Title: NCU03661 GTPase-activating protein GYP7 in Neurospora crassa

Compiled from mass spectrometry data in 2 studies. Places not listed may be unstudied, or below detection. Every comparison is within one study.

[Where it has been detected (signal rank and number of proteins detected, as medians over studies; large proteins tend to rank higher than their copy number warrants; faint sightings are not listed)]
* conidia | no. 1700 of 3600 (1 study)
* mycelium | no. 1900 of 3600 (1 study)
* cultured cells | no. 2500 of 3600 (1 study)